Protein abundance in Veillonella parvula grown in rich medium (1 to 381 of 1145)

Veillonella parvula is an anaerobic, Gram-negative-staining member of the Negativicutes. It cannot use sugars and instead ferments organic acids such as lactate to propionate and acetate. Whole cells were harvested after 24 h of anaerobic growth in Gifu anaerobic medium (GAM) and their proteins were measured with isobaric tags.

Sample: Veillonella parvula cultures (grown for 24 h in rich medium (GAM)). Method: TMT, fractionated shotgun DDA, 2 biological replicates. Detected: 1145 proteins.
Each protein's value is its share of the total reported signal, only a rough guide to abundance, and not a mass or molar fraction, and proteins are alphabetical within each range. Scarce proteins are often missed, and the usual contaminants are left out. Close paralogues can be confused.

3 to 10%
• S-layer homology domain-containing protein (KHZ90_07665)
• Methylmalonyl-CoA mutase family protein (RDV51_02740)
• Porin (RDV51_06520)
• Elongation factor Tu (tuf)

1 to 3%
• Fumarate hydratase (KHZ90_07345)
• HU family DNA-binding protein (KHZ90_09085)
• Methylmalonyl-CoA epimerase (mce)
• Methylmalonyl-CoA decarboxylase subunit alpha (mmdA)
• Acetyl-CoA hydrolase/transferase family protein (RDV51_02735)
• Porin (RDV51_06525)
• Ldh family oxidoreductase (RDV51_08140)
• succinate dehydrogenase (RDV51_09060)
• FAD-binding protein (RDV51_09065)

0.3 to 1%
• Acetate kinase (ackA)
• Adenylate kinase (adk)
• ATP synthase subunit alpha (atpA)
• 3-oxoacyl-[acyl-carrier-protein] synthase 2 (fabF)
• Cell division protein FtsZ (ftsZ)
• Elongation factor G (fusA)
• Chaperonin GroEL (groL)
• 4-hydroxy-3-methylbut-2-enyl diphosphate reductase (ispH)
• Cobalamin B12-binding domain-containing protein (KHZ90_00260)
• Outer membrane beta-barrel protein (KHZ90_01045)
• Rubrerythrin family protein (KHZ90_04205)
• Fe-S-containing hydro-lyase (KHZ90_07350)
• Pyruvate:ferredoxin (Flavodoxin) oxidoreductase (nifJ)
• nitrate reductase (quinone) (RDV51_00885)
• Pyruvate carboxylase subunit B (RDV51_01765)
• Late embryogenesis abundant protein (RDV51_01920)
• NADP-dependent malic enzyme (RDV51_01980)
• OmpA family protein (RDV51_02080)
• YgeY family selenium metabolism-linked hydrolase (RDV51_02625)
• Biotin/lipoyl-containing protein (RDV51_02775)
• Cupin domain-containing protein (RDV51_07105)
• 2-oxoacid:acceptor oxidoreductase subunit alpha (RDV51_07450)
• Glutamate dehydrogenase (RDV51_07935)
• LutB/LldF family L-lactate oxidation iron-sulfur protein (RDV51_08425)
• S-layer homology domain-containing protein (RDV51_08495)
• CoB--CoM heterodisulfide reductase iron-sulfur subunit B family protein (RDV51_09055)
• [FeFe] hydrogenase, group A (RDV51_09625)
• OmpH family outer membrane protein (RDV51_09695)
• ESPR-type extended signal peptide-containing protein (RDV51_09990)
• ESPR-type extended signal peptide-containing protein (RDV51_10015)
• Large ribosomal subunit protein uL1 (rplA)
• Large ribosomal subunit protein uL2 (rplB)
• Large ribosomal subunit protein uL3 (rplC)
• Large ribosomal subunit protein uL5 (rplE)
• Large ribosomal subunit protein uL10 (rplJ)
• Large ribosomal subunit protein uL11 (rplK)
• Large ribosomal subunit protein bL12 (rplL)
• Large ribosomal subunit protein uL15 (rplO)
• Large ribosomal subunit protein uL18 (rplR)
• Large ribosomal subunit protein uL22 (rplV)
• DNA-directed RNA polymerase subunit alpha (rpoA)
• DNA-directed RNA polymerase subunit beta (rpoB)
• DNA-directed RNA polymerase subunit beta' (rpoC)
• Small ribosomal subunit protein uS2 (rpsB)
• Small ribosomal subunit protein uS3 (rpsC)
• Small ribosomal subunit protein uS4 (rpsD)
• Small ribosomal subunit protein uS5 (rpsE)
• Small ribosomal subunit protein uS9 (rpsI)
• Small ribosomal subunit protein uS13 (rpsM)
• Small ribosomal subunit protein uS17 (rpsQ)
• Trigger factor (tig)
• Elongation factor Ts (tsf)
• Selenium-dependent xanthine dehydrogenase (xdh)
• Knotted carbamoyltransferase YgeW (ygeW)

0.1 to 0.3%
• Alanine--tRNA ligase (alaS)
• Carbamate kinase (arcC)
• Argininosuccinate synthase (argG)
• Arginine repressor (argR)
• Aspartate--tRNA(Asp/Asn) ligase (aspS)
• ATP synthase subunit beta (atpD)
• ATP synthase subunit b (atpF)
• BREX-3 system P-loop-containing protein BrxF (brxF)
• Citrate lyase alpha chain (citF)
• Chaperone protein DnaK (dnaK)
• Beta sliding clamp (dnaN)
• Diaminopropionate ammonia-lyase (dpaL)
• Elongation factor P (efp)
• Enolase (eno)
• Malonyl CoA-acyl carrier protein transacylase (fabD)
• Probable nitronate monooxygenase (fabK)
• Flotillin-like protein FloA (floA)
• Ribosome-recycling factor (frr)
• Lactaldehyde reductase (fucO)
• Glyceraldehyde-3-phosphate dehydrogenase (gap)
• Aspartyl/glutamyl-tRNA(Asn/Gln) amidotransferase subunit B (gatB)
• Basic amino acid ABC transporter substrate-binding protein (glnH_2)
• Fructose-1,6-bisphosphatase (glpX)
• Serine hydroxymethyltransferase (glyA)
• Co-chaperonin GroES (groES)
• GMP synthase [glutamine-hydrolyzing] (guaA)
• DNA gyrase subunit A (gyrA)
• DNA gyrase subunit B (gyrB)
• Hydroxylamine reductase (hcp)
• Ketol-acid reductoisomerase (NADP(+)) (ilvC)
• Translation initiation factor IF-2 (infB)
• Ferredoxin (KHZ90_00315)
• Fur family transcriptional regulator (KHZ90_00480)
• Class II SORL domain-containing protein (KHZ90_00940)
• 4-oxalocrotonate tautomerase (KHZ90_01320)
• Universal stress protein (KHZ90_04260)
• PepSY domain-containing protein (KHZ90_04440)
• Porin (KHZ90_04635)
• YlqD family protein (KHZ90_07545)
• TolC family protein (KHZ90_07810)
• Aldolase/citrate lyase family protein (KHZ90_09325)
• 2-oxoacid:ferredoxin oxidoreductase subunit beta (korB)
• Lon protease (lon)
• Lysine--tRNA ligase (lysS)
• Methylmalonyl Co-A mutase-associated GTPase MeaB (meaB)
• 1,4-dihydroxy-2-naphthoyl-CoA synthase (menB)
• Anaerobic ribonucleoside-triphosphate reductase (nrdD)
• Polyribonucleotide nucleotidyltransferase (pnp)
• Phosphoenolpyruvate synthase (ppsA)
• Ribose-phosphate pyrophosphokinase (prs)
• Phosphate acetyltransferase (pta)
• Adenylosuccinate synthetase (purA)
• Phosphoribosylaminoimidazole-succinocarboxamide synthase (purC)
• Dihydroorotase (pyrC)
• CTP synthase (pyrG)
• Uridylate kinase (pyrH)
• Ribosome hibernation promoting factor (raiA)
• Ribose ABC transporter substrate-binding protein RbsB (rbsB)
• phosphoenolpyruvate carboxykinase (ATP) (RDV51_00820)
• Aminoacyl-histidine dipeptidase (RDV51_01150)
• Molybdopterin-dependent oxidoreductase (RDV51_01205)
• FprA family A-type flavoprotein (RDV51_01570)
• ESPR-type extended signal peptide-containing protein (RDV51_02000)
• YadA-like family protein (RDV51_02070)
• Selenate reductase (RDV51_02645)
• Sodium ion-translocating decarboxylase subunit beta (RDV51_02780)
• Sirohydrochlorin cobaltochelatase (RDV51_03375)
• Insulinase family protein (RDV51_03420)
• Pyruvate carboxylase (RDV51_05580)
• Cd(2+)-exporting ATPase (RDV51_06120)
• DUF6110 family protein (RDV51_06125)
• OmpH family outer membrane protein (RDV51_06650)
• BamA/TamA family outer membrane protein (RDV51_06665)
• Aspartate ammonia-lyase (RDV51_07665)
• Lactate utilization protein C (RDV51_08420)
• S-layer homology domain-containing protein (RDV51_08435)
• DUF3829 domain-containing protein (RDV51_09355)
• D-lactate dehydrogenase (cytochrome) (RDV51_09370)
• Spore germination protein GerW family protein (RDV51_09700)
• S-layer homology domain-containing protein (RDV51_09985)
• Uncharacterized protein (RDV51_09995)
• ESPR-type extended signal peptide-containing protein (RDV51_10000)
• Uncharacterized protein (RDV51_10005)
• ESPR-type extended signal peptide-containing protein (RDV51_10020)
• ESPR-type extended signal peptide-containing protein (RDV51_10025)
• Protein RecA (recA)
• Ribonuclease J (rnj)
• Large ribosomal subunit protein uL4 (rplD)
• Large ribosomal subunit protein uL6 (rplF)
• Large ribosomal subunit protein uL13 (rplM)
• Large ribosomal subunit protein uL14 (rplN)
• Large ribosomal subunit protein bL17 (rplQ)
• Large ribosomal subunit protein bL19 (rplS)
• Large ribosomal subunit protein bL20 (rplT)
• Large ribosomal subunit protein bL21 (rplU)
• Large ribosomal subunit protein uL24 (rplX)
• Large ribosomal subunit protein bL27 (rpmA)
• Large ribosomal subunit protein bL28 (rpmB)
• Large ribosomal subunit protein uL29 (rpmC)
• Small ribosomal subunit protein bS6 (rpsF)
• Small ribosomal subunit protein uS7 (rpsG)
• Small ribosomal subunit protein uS8 (rpsH)
• Small ribosomal subunit protein uS10 (rpsJ)
• Small ribosomal subunit protein uS11 (rpsK)
• Small ribosomal subunit protein uS12 (rpsL)
• Small ribosomal subunit protein uS14 (rpsN)
• Small ribosomal subunit protein uS15 (rpsO)
• Small ribosomal subunit protein bS16 (rpsP)
• Small ribosomal subunit protein uS19 (rpsS)
• Small ribosomal subunit protein bS21 (rpsU)
• Protein translocase subunit SecA (secA)
• Serine--tRNA ligase (serS)
• Aminohydrolase SsnA (ssnA)
• Thiol peroxidase (tpx)
• L(+)-tartrate dehydratase subunit alpha (ttdA)
• Large ribosomal subunit assembly factor BipA (typA)
• Valine--tRNA ligase (valS)

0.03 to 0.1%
• Adenosylhomocysteinase (ahcY)
• Alkyl hydroperoxide reductase C (ahpC)
• Shikimate kinase (aroK)
• Aspartate-semialdehyde dehydrogenase (asd)
• ATP synthase gamma chain (atpG)
• ATP synthase subunit delta (atpH)
• Carbamoyl phosphate synthase large chain (carB)
• Putative competence-damage inducible protein (cinA)
• Citrate lyase acyl carrier protein (citD)
• ATP-dependent Clp protease proteolytic subunit (clpP)
• ATP-dependent Clp protease ATP-binding subunit ClpX (clpX)
• Cobyric acid synthase (cobQ)
• anaerobic carbon-monoxide dehydrogenase (cooS)
• ATPase (CYJ21_002940)
• Cysteine synthase (cysK)
• 4-hydroxy-tetrahydrodipicolinate reductase (dapB)
• D-alanine--D-alanine ligase (ddl)
• GTPase Der (der)
• 3-oxoacyl-[acyl-carrier-protein] reductase (fabG)
• 3-hydroxyacyl-[acyl-carrier-protein] dehydratase FabZ (fabZ)
• Class II fructose-1,6-bisphosphate aldolase (fba)
• Signal recognition particle protein (ffh)
• ATP-dependent zinc metalloprotease FtsH (ftsH)
• Signal recognition particle receptor FtsY (ftsY)
• UDP-glucose 4-epimerase (galE)
• UTP--glucose-1-phosphate uridylyltransferase (galU)
• Glutamyl-tRNA(Gln) amidotransferase subunit A (gatA)
• Phosphoglucosamine mutase (glmM)
• Glutamine--fructose-6-phosphate aminotransferase [isomerizing] (glmS)
• Bifunctional protein GlmU (glmU)
• Glutamine--tRNA ligase (glnS)
• Glycine--tRNA ligase beta subunit (glyS)
• Inosine-5'-monophosphate dehydrogenase (guaB)
• Guanine deaminase (guaD)
• Glutamyl-tRNA reductase (hemA)
• Delta-aminolevulinic acid dehydratase (hemB)
• Porphobilinogen deaminase (hemC)
• Glutamate-1-semialdehyde 2,1-aminomutase (hemL)
• Histidine--tRNA ligase (hisS)
• 4-hydroxy-3-methylbut-2-en-1-yl diphosphate synthase (flavodoxin) (ispG)
• 2-dehydro-3-deoxyphosphooctonate aldolase (kdsA)
• CBS domain-containing protein (KHZ90_00195)
• GTP diphosphokinase (KHZ90_00470)
• U32 family peptidase (KHZ90_00670)
• Precorrin-8X methylmutase (KHZ90_00885)
• Efflux RND transporter periplasmic adaptor subunit (KHZ90_01590)
• inorganic diphosphatase (KHZ90_01600)
• Corrinoid adenosyltransferase (KHZ90_02090)
• Homoserine dehydrogenase (KHZ90_02110)
• glutamine synthetase (KHZ90_02155)
• Cold shock domain-containing protein (KHZ90_02640)
• Probable nitronate monooxygenase (KHZ90_03095)
• Uncharacterized protein (KHZ90_03370)
• Uncharacterized protein (KHZ90_03375)
• Coenzyme F420-0:L-glutamate ligase (KHZ90_03665)
• YbjN domain-containing protein (KHZ90_04000)
• 2Fe-2S iron-sulfur cluster binding domain-containing protein (KHZ90_04365)
• GntR family transcriptional regulator (KHZ90_06640)
• (Fe-S)-binding protein (KHZ90_06725)
• DUF2156 domain-containing protein (KHZ90_06785)
• UPF0210 protein KHZ90_07260 (KHZ90_07260)
• LptA/OstA family protein (KHZ90_07700)
• OmpH family outer membrane protein (KHZ90_07795)
• SpoIVB peptidase S55 (KHZ90_07830)
• Peptide ABC transporter substrate-binding protein (KHZ90_07990)
• Fur family transcriptional regulator (KHZ90_09210)
• DEAD/DEAH box helicase (KHZ90_09215)
• Enoyl-CoA hydratase (KHZ90_09515)
• PepSY domain-containing protein (KHZ90_10385)
• Leucine--tRNA ligase (leuS)
• DNA ligase (ligA)
• Acyl-[acyl-carrier-protein]--UDP-N-acetylglucosamine O-acyltransferase (lpxA)
• UDP-3-O-acyl-N-acetylglucosamine deacetylase (lpxC)
• UDP-3-O-acylglucosamine N-acyltransferase (lpxD)
• Methionine aminopeptidase (map)
• Methionine--tRNA ligase (metG)
• S-adenosylmethionine synthase (metK)
• Molybdate ABC transporter substrate-binding protein (modA)
• UDP-N-acetylglucosamine 1-carboxyvinyltransferase (murA)
• UDP-N-acetylmuramoyl-tripeptide--D-alanyl-D-alanine ligase (murF)
• Nitrate reductase subunit beta (narH)
• Nucleoside diphosphate kinase (ndk)
• Bifunctional NAD(P)H-hydrate repair enzyme (nnrD)
• Transcription termination/antitermination protein NusA (nusA)
• GTPase Obg (obgE)
• MarR family transcriptional regulator (ohrR)
• Peptidase T (pepT)
• Phosphoglycerate kinase (pgk)
• Phenylalanine--tRNA ligase alpha subunit (pheS)
• Phenylalanine--tRNA ligase beta subunit (pheT)
• non-specific serine/threonine protein kinase (pknB)
• Peptide chain release factor 1 (prfA)
• Proline--tRNA ligase (proS)
• Adenylosuccinate lyase (purB)
• Pyruvate kinase (pyk)
• Aspartate carbamoyltransferase (pyrB)
• Orotidine 5'-phosphate decarboxylase (pyrF)
• TonB-dependent receptor (RDV51_00105)
• Aminotransferase class I/II-fold pyridoxal phosphate-dependent enzyme (RDV51_00110)
• FAD-dependent oxidoreductase (RDV51_00120)
• Carbon starvation protein A (RDV51_00460)
• Coproheme decarboxylase (RDV51_00870)
• Crp/Fnr family transcriptional regulator (RDV51_00880)
• 2-hydroxyacid dehydrogenase (RDV51_01025)
• Nicotinate phosphoribosyltransferase (RDV51_01155)
• FAD binding domain-containing protein (RDV51_01195)
• Amino acid ABC transporter substrate-binding protein (RDV51_01280)
• Meso-diaminopimelate D-dehydrogenase (RDV51_01405)
• Carboxymuconolactone decarboxylase family protein (RDV51_01470)
• Oligopeptide transporter, OPT family (RDV51_01550)
• Phosphoribosylformylglycinamidine synthase (RDV51_01575)
• Dipeptidylpeptidase IV N-terminal domain-containing protein (RDV51_01750)
• DUF5105 domain-containing protein (RDV51_01840)
• Uncharacterized protein (RDV51_01845)
• RidA family protein (RDV51_01850)
• DUF4127 family protein (RDV51_01880)
• [FeFe] hydrogenase, group A (RDV51_02220)
• DUF47 family protein (RDV51_02225)
• UPF0173 metal-dependent hydrolase RDV51_02345 (RDV51_02345)
• Uncharacterized protein (RDV51_02470)
• TIGR03960 family B12-binding radical SAM protein (RDV51_02880)
• Thioredoxin (RDV51_03055)
• Nickel-dependent hydrogenase large subunit (RDV51_03065)
• Uncharacterized protein (RDV51_03135)
• WG repeat-containing protein (RDV51_03310)
• Aspartokinase (RDV51_03410)
• Aminotransferase class I/II-fold pyridoxal phosphate-dependent enzyme (RDV51_03515)
• Efflux RND transporter periplasmic adaptor subunit (RDV51_03685)
• Penicillin-binding protein 1A (RDV51_03725)
• Putative pyruvate, phosphate dikinase regulatory protein (RDV51_03765)
• N-acetylmuramoyl-L-alanine amidase (RDV51_03845)
• SufD family Fe-S cluster assembly protein (RDV51_03920)
• Multidrug efflux RND transporter permease subunit (RDV51_04060)
• Transketolase family protein (RDV51_05070)
• Transketolase (RDV51_05075)
• DUF5693 family protein (RDV51_05085)
• LmeA family phospholipid-binding protein (RDV51_05090)
• Basic amino acid ABC transporter substrate-binding protein (RDV51_05370)
• ABC transporter substrate-binding protein (RDV51_05515)
• ABC transporter substrate-binding protein (RDV51_05520)
• M18 family aminopeptidase (RDV51_05530)
• branched-chain-amino-acid transaminase (RDV51_05615)
• TonB-dependent receptor (RDV51_05695)
• ABC transporter substrate-binding protein (RDV51_05980)
• Organic solvent tolerance protein OstA (RDV51_06060)
• LysR family transcriptional regulator (RDV51_06175)
• Probable transcriptional regulatory protein RDV51_06370 (RDV51_06370)
• P-type Cu(+) transporter (RDV51_06445)
• ABC transporter ATP-binding protein (RDV51_06610)
• Phosphodiester glycosidase family protein (RDV51_06705)
• Aldehyde dehydrogenase family protein (RDV51_07040)
• Tex family protein (RDV51_07045)
• LysR family transcriptional regulator (RDV51_07085)
• Uncharacterized protein (RDV51_07750)
• ABC transporter substrate-binding protein (RDV51_07995)
• DUF3829 domain-containing protein (RDV51_08110)
• Glycerol dehydrogenase (RDV51_08125)
• Ribonucleoside-diphosphate reductase (RDV51_08195)
• Ribonucleoside-diphosphate reductase subunit beta (RDV51_08200)
• S-layer homology domain-containing protein (RDV51_08440)
• DUF3298 domain-containing protein (RDV51_08445)
• Oligopeptide transporter, OPT family (RDV51_08450)
• Response regulator transcription factor (RDV51_09070)
• Uncharacterized protein (RDV51_09115)
• NAD(P)-dependent oxidoreductase (RDV51_09140)
• ParB/RepB/Spo0J family partition protein (RDV51_09730)
• ADP-L-glycero-D-manno-heptose-6-epimerase (rfaD)
• Riboflavin biosynthesis protein RibBA (ribBA)
• 6,7-dimethyl-8-ribityllumazine synthase (ribE)
• Ribonuclease Y (rny)
• Large ribosomal subunit protein bL9 (rplI)
• Large ribosomal subunit protein uL16 (rplP)
• Large ribosomal subunit protein uL23 (rplW)
• Large ribosomal subunit protein uL30 (rpmD)
• Large ribosomal subunit protein bL31 (rpmE)
• Large ribosomal subunit protein bL35 (rpmI)
• RNA polymerase sigma factor SigA (rpoD)
• Small ribosomal subunit protein bS18 (rpsR)
• L-serine dehydratase (sdaAA)
• Protein translocase subunit SecD (secD)
• Cell division protein SepF (sepF)
• Polyamine aminopropyltransferase (speE)
• Single-stranded DNA-binding protein (ssb)
• Fe-S cluster assembly protein SufB (sufB)
• Fe-S cluster assembly ATPase SufC (sufC)
• Threonine--tRNA ligase (thrS)
• DNA topoisomerase 1 (topA)
• Thioredoxin (trxA)
• L(+)-tartrate dehydratase subunit beta (ttdB)
• Uracil phosphoribosyltransferase (upp)
• UvrABC system protein A (uvrA)
• UDP-N-acetylglucosamine 2-epimerase (non-hydrolyzing) (wecB)
• Preprotein translocase subunit YajC (yajC)
• Ribosome-binding ATPase YchF (ychF)
• NADP-dependent 3-hydroxy acid dehydrogenase YdfG (ydfG)
• Selenium-dependent molybdenum cofactor biosynthesis protein YqeB (yqeB)
• High-affinity zinc uptake system binding-protein ZnuA (znuA)

Enzymes of the succinate–propionate pathway dominate: methylmalonyl-CoA mutase, methylmalonyl-CoA epimerase, methylmalonyl-CoA decarboxylase, fumarate hydratase and a succinate dehydrogenase. Porins, an outer membrane beta-barrel protein and S-layer domain proteins are also abundant, in keeping with the outer membrane that Negativicutes have despite belonging to the Firmicutes.